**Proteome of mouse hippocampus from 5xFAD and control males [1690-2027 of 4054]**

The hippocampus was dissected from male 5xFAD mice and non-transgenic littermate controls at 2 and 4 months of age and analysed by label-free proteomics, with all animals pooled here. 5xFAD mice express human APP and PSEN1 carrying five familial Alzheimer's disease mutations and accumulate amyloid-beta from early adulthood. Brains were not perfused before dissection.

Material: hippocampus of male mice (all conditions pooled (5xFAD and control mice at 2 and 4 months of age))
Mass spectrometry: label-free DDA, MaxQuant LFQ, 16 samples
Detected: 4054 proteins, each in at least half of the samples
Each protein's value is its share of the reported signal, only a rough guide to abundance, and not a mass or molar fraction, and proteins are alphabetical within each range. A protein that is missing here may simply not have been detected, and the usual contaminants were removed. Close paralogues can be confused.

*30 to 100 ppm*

| Gene | Protein name |
| --- | --- |
| Acaa1a | 3-ketoacyl-CoA thiolase A, peroxisomal |
| Acad8 | Isobutyryl-CoA dehydrogenase, mitochondrial |
| Acadsb | Short/branched chain specific acyl-CoA dehydrogenase, mitochondrial |
| Acap2 | Arf-GAP with coiled-coil, ANK repeat and PH domain-containing protein 2 |
| Acin1 | Apoptotic chromatin condensation inducer in the nucleus |
| Acot11 | Acyl-coenzyme A thioesterase 11 |
| Actr10 | Actin-related protein 10 |
| Adgrb3 | Adhesion G protein-coupled receptor B3 |
| Adgrl1 | Adhesion G protein-coupled receptor L1 |
| Adgrl3 | Adhesion G protein-coupled receptor L3 |
| Adsl | Adenylosuccinate lyase |
| Agrn | Agrin |
| Ahnak | AHNAK nucleoprotein |
| Akt3 | RAC-gamma serine/threonine-protein kinase |
| Aldh3a2 | Aldehyde dehydrogenase family 3 member A2 |
| Aldh4a1 | Delta-1-pyrroline-5-carboxylate dehydrogenase, mitochondrial |
| Amer2 | APC membrane recruitment protein 2 |
| Ank1 | Ankyrin-1 |
| Ank2 | Ankyrin-2 |
| Apex1 | DNA repair nuclease/redox regulator APEX1 |
| Aplp1 | Amyloid beta precursor like protein 1 |
| Araf | Serine/threonine-protein kinase A-Raf |
| Arfgef3 | Brefeldin A-inhibited guanine nucleotide-exchange protein 3 |
| Arfip2 | Arfaptin-2 |
| Arhgef12 | Rho guanine nucleotide exchange factor 12 |
| Arl3 | ADP-ribosylation factor-like protein 3 |
| Arl6ip5 | PRA1 family protein 3 |
| Armt1 | Damage-control phosphatase ARMT1 |
| Asns | Asparagine synthetase [glutamine-hydrolyzing] |
| Atat1 | Alpha-tubulin N-acetyltransferase 1 |
| Atl2 | Atlastin-2 |
| Atp6ap1 | V-type proton ATPase subunit S1 |
| Atxn2l | Ataxin-2-like protein |
| Avl9 | Late secretory pathway protein AVL9 homolog |
| Bcl2l13 | Bcl-2-like protein 13 |
| Bclaf1 | Bcl-2-associated transcription factor 1 |
| Bcr | Breakpoint cluster region protein |
| Begain | Brain-enriched guanylate kinase-associated protein |
| Blvra | Biliverdin reductase A |
| Blvrb | Flavin reductase (NADPH) |
| Brinp1 | BMP/retinoic acid-inducible neural-specific protein 1 |
| Brsk2 | BR serine/threonine kinase 2 |
| Btf3l4 | Transcription factor BTF3 homolog 4 |
| Ca4 | Carbonic anhydrase 4 |
| Cacna1a | Voltage-dependent P/Q-type calcium channel subunit alpha-1A |
| Calcoco1 | Calcium-binding and coiled-coil domain-containing protein 1 |
| Camkk1 | Calcium/calmodulin-dependent protein kinase kinase 1 |
| Camkk2 | Calcium/calmodulin-dependent protein kinase kinase 2 |
| Camsap2 | Calmodulin-regulated spectrin-associated protein 2 |
| Carmil2 | Capping protein, Arp2/3 and myosin-I linker protein 2 |
| Cbr4 | 3-oxoacyl-[acyl-carrier-protein] reductase |
| Cbx3 | Chromobox protein homolog 3 |
| Cd82 | CD82 antigen |
| Cdc42bpa | Serine/threonine-protein kinase MRCK alpha |
| Cdk14 | Cyclin-dependent kinase 14 |
| Celf1 | CUGBP Elav-like family member 1 |
| Ciapin1 | Anamorsin |
| Clpp | ATP-dependent Clp protease proteolytic subunit, mitochondrial |
| Clvs1 | Clavesin-1 |
| Cmas | N-acylneuraminate cytidylyltransferase |
| Cntfr | Ciliary neurotrophic factor receptor subunit alpha |
| Cntn2 | Contactin-2 |
| Col4a1 | Collagen alpha-1(IV) chain |
| Copg2 | Coatomer subunit gamma-2 |
| Cops7a | COP9 signalosome complex subunit 7a |
| Cox7a2l | Cytochrome c oxidase subunit 7A2-like, mitochondrial |
| Cpne1 | Copine-1 |
| Cpt1c | Palmitoyl thioesterase CPT1C |
| Cryl1 | Lambda-crystallin homolog |
| Csnk1d | Casein kinase I isoform delta |
| Csnk2a2 | Casein kinase II subunit alpha' |
| Ctnnd1 | Catenin delta-1 |
| Cyb5a | Cytochrome b5 |
| Cygb | Cytoglobin |
| Cyp46a1 | Cholesterol 24-hydroxylase |
| D430041D05Rik | RIKEN cDNA D430041D05 gene |
| Daam1 | Disheveled-associated activator of morphogenesis 1 |
| Dag1 | Dystroglycan 1 |
| Dazap1 | DAZ-associated protein 1 |
| Ddost | Dolichyl-diphosphooligosaccharide--protein glycosyltransferase 48 kDa subunit |
| Ddx17 | Probable ATP-dependent RNA helicase DDX17 |
| Dgkh | Diacylglycerol kinase eta |
| Dhrs4 | Dehydrogenase/reductase SDR family member 4 |
| Dip2c | Dip2c protein |
| Dnaja3 | DnaJ homolog subfamily A member 3, mitochondrial |
| Dnajb11 | DnaJ homolog subfamily B member 11 |
| Dnajc7 | DnaJ homolog subfamily C member 7 |
| Dock3 | Dedicator of cytokinesis protein 3 |
| Drg2 | Developmentally-regulated GTP-binding protein 2 |
| Dtd1 | D-aminoacyl-tRNA deacylase 1 |
| Dynll1 | Dynein light chain 1, cytoplasmic |
| Ech1 | Delta(3,5)-Delta(2,4)-dienoyl-CoA isomerase, mitochondrial |
| Eftud2 | 116 kDa U5 small nuclear ribonucleoprotein component |
| Eif3e | Eukaryotic translation initiation factor 3 subunit E |
| Eif3f | Eukaryotic translation initiation factor 3 subunit F |
| Eif3h | Eukaryotic translation initiation factor 3 subunit H |
| Eif3j1/Eif3j2 | Eukaryotic translation initiation factor 3 subunit J-A |
| Enoph1 | Enolase-phosphatase E1 |
| Enpp6 | Glycerophosphocholine cholinephosphodiesterase ENPP6 |
| Entpd2 | Ectonucleoside triphosphate diphosphohydrolase 2 |
| Ephx1 | Epoxide hydrolase 1 |
| Epn2 | Epsin 2 |
| Erlin2 | Erlin-2 |
| Etf1 | Eukaryotic peptide chain release factor subunit 1 |
| Exoc3 | Exocyst complex component 3 |
| Exoc6b | Exocyst complex component 6B |
| Exoc7 | Exocyst complex component 7 |
| Exog | Nuclease EXOG, mitochondrial |
| Fam131b | Protein FAM131B |
| Fkbp8 | Peptidyl-prolyl cis-trans isomerase FKBP8 |
| Fry | Protein furry homolog |
| Fsd1 | Fibronectin type III and SPRY domain-containing protein 1 |
| Gabarapl1 | Gamma-aminobutyric acid receptor-associated protein-like 1 |
| Gabra2 | Gamma-aminobutyric acid receptor subunit alpha-2 |
| Gabrg2 | Gamma-aminobutyric acid receptor subunit gamma-2 |
| Gak | Cyclin-G-associated kinase |
| Gcn1 | Stalled ribosome sensor GCN1 |
| Gde1 | Glycerophosphodiester phosphodiesterase 1 |
| Gdpd1 | Lysophospholipase D GDPD1 |
| Ggct | Gamma-glutamylcyclotransferase |
| Ggt7 | Glutathione hydrolase 7 |
| Gldc | Glycine dehydrogenase (decarboxylating), mitochondrial |
| Glrx | Glutaredoxin-1 |
| Gmppb | Mannose-1-phosphate guanylyltransferase catalytic subunit beta |
| Gnl1 | Guanine nucleotide-binding protein-like 1 |
| Golga3 | Golgin subfamily A member 3 |
| Gorasp2 | Golgi reassembly-stacking protein 2 |
| Gpc4 | Glypican-4 |
| Grm7 | Metabotropic glutamate receptor 7 |
| Gsk3a | Glycogen synthase kinase-3 alpha |
| Gss | Glutathione synthetase |
| Gstz1 | Maleylacetoacetate isomerase |
| Guk1 | Guanylate kinase |
| H1-4 | Histone H1.4 |
| H2bu2/H2bc26/H2bc21 | H2B.U histone 2 |
| Hacd2 | Very-long-chain (3R)-3-hydroxyacyl-CoA dehydratase 2 |
| Hdgfl2 | Hepatoma-derived growth factor-related protein 2 |
| Hdgfl3 | Hepatoma-derived growth factor-related protein 3 |
| Hectd4 | HECT domain E3 ubiquitin protein ligase 4 |
| Hibadh | 3-hydroxyisobutyrate dehydrogenase, mitochondrial |
| Hint3 | Adenosine 5'-monophosphoramidase HINT3 |
| Hmga1 | High mobility group protein HMG-I/HMG-Y |
| Hmgcl | Hydroxymethylglutaryl-CoA lyase, mitochondrial |
| Hnrnpdl | Heterogeneous nuclear ribonucleoprotein D-like |
| Hnrnpf | Heterogeneous nuclear ribonucleoprotein F |
| Hnrnph3 | Heterogeneous nuclear ribonucleoprotein H3 |
| Homer2 | Homer protein homolog 2 |
| Hook3 | Protein Hook homolog 3 |
| Hpcal1 | Hippocalcin-like protein 1 |
| Hsd17b8 | (3R)-3-hydroxyacyl-CoA dehydrogenase |
| Ide | Insulin-degrading enzyme |
| Inf2 | Inverted formin-2 |
| Inpp1 | Inositol polyphosphate 1-phosphatase |
| Ipo9 | Importin-9 |
| Iqsec3 | IQ motif and SEC7 domain-containing protein 3 |
| Isyna1 | Inositol-3-phosphate synthase 1 |
| Jpt1 | Jupiter microtubule associated homolog 1 |
| Kcna1 | Potassium voltage-gated channel subfamily A member 1 |
| Kctd4 | BTB/POZ domain-containing protein KCTD4 |
| Kiaa1549 | UPF0606 protein KIAA1549 |
| Kif3b | Kinesin-like protein KIF3B |
| Kifbp | KIF-binding protein |
| Kras | GTPase KRas |
| Lcmt1 | Leucine carboxyl methyltransferase 1 |
| Limd2 | LIM domain-containing protein 2 |
| Llgl1 | Lethal(2) giant larvae protein homolog 1 |
| Lmtk3 | Serine/threonine-protein kinase LMTK3 |
| Lrrc59 | Leucine-rich repeat-containing protein 59 |
| M6pr | Cation-dependent mannose-6-phosphate receptor |
| Macroh2a2 | Core histone macro-H2A.2 |
| Manf | Mesencephalic astrocyte-derived neurotrophic factor |
| Mapre1 | Microtubule-associated protein RP/EB family member 1 |
| Marcksl1 | MARCKS-related protein |
| Mark1 | Serine/threonine-protein kinase MARK1 |
| Mat2b | Methionine adenosyltransferase 2 subunit beta |
| Mecr | Enoyl-[acyl-carrier-protein] reductase, mitochondrial |
| Mgst3 | Glutathione S-transferase 3, mitochondrial |
| Mical3 | [F-actin]-monooxygenase MICAL3 |
| Micu1 | Calcium uptake protein 1, mitochondrial |
| Micu3 | Calcium uptake protein 3, mitochondrial |
| Mmut | Methylmalonyl-CoA mutase, mitochondrial |
| Mob4 | MOB-like protein phocein |
| Mpc2 | Mitochondrial pyruvate carrier 2 |
| Mpp1 | 55 kDa erythrocyte membrane protein |
| Mrpl12 | Large ribosomal subunit protein bL12m |
| mt-Nd2 | NADH-ubiquinone oxidoreductase chain 2 |
| Mtatp8 | ATP synthase F(0) complex subunit 8 |
| Mtco1 | Cytochrome c oxidase subunit 1 |
| Mtmr1 | Phosphatidylinositol-3-phosphate phosphatase MTMR1 |
| Mtx1 | Metaxin-1 |
| Myadm | Myeloid-associated differentiation marker |
| Naa15 | N-alpha-acetyltransferase 15, NatA auxiliary subunit |
| Naca | Nascent polypeptide-associated complex subunit alpha, muscle-specific form |
| Nagk | N-acetyl-D-glucosamine kinase |
| Ndufb11 | NADH dehydrogenase [ubiquinone] 1 beta subcomplex subunit 11, mitochondrial |
| Neo1 | Neogenin |
| Nherf2 | Na(+)/H(+) exchange regulatory cofactor NHE-RF2 |
| Nisch | Nischarin |
| Nit2 | Omega-amidase NIT2 |
| Nlgn2 | Neuroligin-2 |
| Nomo1 | BOS complex subunit NOMO1 |
| Nop56 | Nucleolar protein 56 |
| Nop58 | Nucleolar protein 58 |
| Ntrk2 | BDNF/NT-3 growth factors receptor |
| Nucb1 | Nucleobindin-1 |
| Nudcd3 | NudC domain-containing protein 3 |
| Numa1 | Nuclear mitotic apparatus protein 1 |
| Nwd2 | NACHT and WD repeat domain-containing protein 2 |
| Oplah | 5-oxoprolinase |
| Pcdh17 | Protocadherin 17 |
| Pcnp | PEST proteolytic signal-containing nuclear protein |
| Pdcd6 | Programmed cell death protein 6 |
| Pde4b | Phosphodiesterase |
| Pdk3 | [Pyruvate dehydrogenase (acetyl-transferring)] kinase isozyme 3, mitochondrial |
| Pfas | Phosphoribosylformylglycinamidine synthase |
| Pfdn1 | Prefoldin subunit 1 |
| Pfdn2 | Prefoldin subunit 2 |
| Pfdn6 | Prefoldin subunit 6 |
| Pgam5 | Serine/threonine-protein phosphatase PGAM5, mitochondrial |
| Pick1 | Galectin |
| Pithd1 | PITH domain-containing protein 1 |
| Pitrm1 | Presequence protease, mitochondrial |
| Plcg1 | 1-phosphatidylinositol 4,5-bisphosphate phosphodiesterase gamma-1 |
| Pld3 | 5'-3' exonuclease PLD3 |
| Plppr2 | Phospholipid phosphatase-related protein type 2 |
| Pmm1 | Phosphomannomutase 1 |
| Pmpca | Mitochondrial-processing peptidase subunit alpha |
| Pnp | Purine nucleoside phosphorylase |
| Ppfia4 | Liprin-alpha 4 |
| Ppif | Peptidyl-prolyl cis-trans isomerase F, mitochondrial |
| Ppm1f | Protein phosphatase 1F |
| Ppp1cc | Serine/threonine-protein phosphatase PP1-gamma catalytic subunit |
| Ppp1r2 | Protein phosphatase inhibitor 2 |
| Ppp6c | Serine/threonine-protein phosphatase 6 catalytic subunit |
| Prickle2 | Prickle-like protein 2 |
| Prkaca | cAMP-dependent protein kinase catalytic subunit alpha |
| Prrc2c | Protein PRRC2C |
| Psmd9 | 26S proteasome non-ATPase regulatory subunit 9 |
| Psme1 | Proteasome activator complex subunit 1 |
| Psph | Phosphoserine phosphatase |
| Ptpn23 | Tyrosine-protein phosphatase non-receptor type 23 |
| Ptpn9 | Tyrosine-protein phosphatase non-receptor type 9 |
| Pycr2 | Pyrroline-5-carboxylate reductase 2 |
| Qki | KH domain-containing RNA-binding protein QKI |
| Rab12 | Ras-related protein Rab-12 |
| Rab3b | Ras-related protein Rab-3B |
| Rab5b | Ras-related protein Rab-5B |
| Rab8a | Ras-related protein Rab-8A |
| Ranbp3 | Ran-binding protein 3 |
| Rangap1 | Ran GTPase-activating protein 1 |
| Rap2a | Ras-related protein Rap-2a |
| Rasgrf1 | Ras-specific guanine nucleotide-releasing factor 1 |
| Rbm39 | RNA-binding protein 39 |
| Rdh14 | Retinol dehydrogenase 14 |
| Rell2 | RELT-like protein 2 |
| Rftn2 | Raftlin-2 |
| Rhog | Rho-related GTP-binding protein RhoG |
| Rnf14 | E3 ubiquitin-protein ligase RNF14 |
| Rnf214 | RING finger protein 214 |
| Rpl22 | Large ribosomal subunit protein eL22 |
| Rpl23 | Large ribosomal subunit protein uL14 |
| Rpl29 | Large ribosomal subunit protein eL29 |
| Rps15 | Small ribosomal subunit protein uS19 |
| Rptor | Regulatory-associated protein of mTOR |
| Rragc | Ras-related GTP-binding protein C |
| Rras2 | Ras-related protein R-Ras2 |
| Ruvbl2 | RuvB-like 2 |
| Sae1 | SUMO-activating enzyme subunit 1 |
| Safb | Scaffold attachment factor B1 |
| Sarnp | SAP domain-containing ribonucleoprotein |
| Scn1b | Sodium channel regulatory subunit beta-1 |
| Sec13 | Protein SEC13 homolog |
| Sec23ip | SEC23-interacting protein |
| Sema7a | Semaphorin-7A |
| Serpinb1a | Leukocyte elastase inhibitor A |
| Sez6l2 | Seizure 6-like protein 2 |
| Sf3a1 | Splicing factor 3A subunit 1 |
| Sf3b1 | Splicing factor 3B subunit 1 |
| Sh3bgrl2 | SH3 domain-binding glutamic acid-rich-like protein 2 |
| Sh3glb1 | Endophilin-B1 |
| Slc27a4 | Long-chain fatty acid transport protein 4 |
| Slc30a3 | Probable proton-coupled zinc antiporter SLC30A3 |
| Slc38a3 | Sodium-coupled neutral amino acid transporter 3 |
| Smpd3 | Sphingomyelin phosphodiesterase 3 |
| Sms | Spermine synthase |
| Snrnp70 | U1 small nuclear ribonucleoprotein 70 kDa |
| Snrpb/Snrpn | Small nuclear ribonucleoprotein-associated protein B |
| Snx5 | Sorting nexin-5 |
| Specc1 | Cytospin-B |
| Srgap2 | SLIT-ROBO Rho GTPase-activating protein 2 |
| Srrt | Serrate RNA effector molecule homolog |
| Srsf7 | Serine/arginine-rich splicing factor 7 |
| Sst | Somatostatin |
| Stim2 | Stromal interaction molecule 2 |
| Stk39 | STE20/SPS1-related proline-alanine-rich protein kinase |
| Stx7 | Syntaxin-7 |
| Sub1 | Activated RNA polymerase II transcriptional coactivator p15 |
| Sult4a1 | Sulfotransferase 4A1 |
| Syt3 | Synaptotagmin-3 |
| Tanc2 | Protein TANC2 |
| Tbc1d10b | TBC1 domain family member 10B |
| Tbca | Tubulin-specific chaperone A |
| Tenm2 | Teneurin-2 |
| Tenm4 | Teneurin-4 |
| Tfrc | Transferrin receptor protein 1 |
| Timm29 | Mitochondrial import inner membrane translocase subunit Tim29 |
| Timm50 | Mitochondrial import inner membrane translocase subunit TIM50 |
| Tiprl | TIP41-like protein |
| Tmed10 | Transmembrane emp24 domain-containing protein 10 |
| Tmed7 | Transmembrane emp24 domain-containing protein 7 |
| Tollip | Toll-interacting protein |
| Tomm40l | Mitochondrial import receptor subunit TOM40B |
| Tpd52 | Tumor protein D52 |
| Tpd52l2 | Tumor protein D52-like 2 |
| Tpm4 | Tropomyosin alpha-4 chain |
| Tppp3 | Tubulin polymerization-promoting protein family member 3 |
| Tprg1l | Tumor protein p63-regulated gene 1-like protein |
| Trappc3 | Trafficking protein particle complex subunit 3 |
| Trim32 | E3 ubiquitin-protein ligase TRIM32 |
| Trim9 | E3 ubiquitin-protein ligase TRIM9 |
| Ttr | Transthyretin |
| Txnrd2 | Thioredoxin reductase 2, mitochondrial |
| Uba2 | SUMO-activating enzyme subunit 2 |
| Uba5 | Ubiquitin-like modifier-activating enzyme 5 |
| Ubap2l | Ubiquitin-associated protein 2-like |
| Ube2d2 | Ubiquitin-conjugating enzyme E2 D2 |
| Ube3a | Ubiquitin-protein ligase E3A |
| Usp15 | Ubiquitin carboxyl-terminal hydrolase 15 |
| Vat1l | Synaptic vesicle membrane protein VAT-1 homolog-like |
| Vbp1 | Prefoldin subunit 3 |
| Vps11 | Vacuolar protein sorting-associated protein 11 homolog |
| Vps4a | Vacuolar protein sorting-associated protein 4A |
| Vps50 | Syndetin |
| Wasf3 | Actin-binding protein WASF3 |
| Wasl | Actin nucleation-promoting factor WASL |
| Wdfy3 | WD repeat and FYVE domain-containing protein 3 |
| Wdr44 | WD repeat-containing protein 44 |
| Zfr | Zinc finger RNA-binding protein |